B6U4D6, Phenylalanine ammonia-lyase in Zea mays

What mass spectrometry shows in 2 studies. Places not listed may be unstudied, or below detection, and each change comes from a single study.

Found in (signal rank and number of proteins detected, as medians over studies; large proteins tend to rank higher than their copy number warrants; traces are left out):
* callus: no. 490 of 1400 (1 study)

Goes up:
* callus induced in culture from immature zygotic embryos of maize Tuxpeño VS-535 vs immature zygotic embryos of maize Tuxpeño VS-535 | callus induced from immature embryo (one month) vs immature embryo | 4.3-fold (n=3)
* callus induced in culture from mature zygotic embryos of maize Tuxpeño VS-535 vs mature zygotic embryos of maize Tuxpeño VS-535 | callus induced from mature embryo (one month) vs mature embryo | quantified only in Callus from mature (n=3)

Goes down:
* roots of greenhouse-grown maize plants inoculated with Andropogon virginicus soil rhizobiota | drought (40% field capacity) vs ambient moisture (80% field capacity), both with autoclaved inoculum | 2.1-fold (n=3)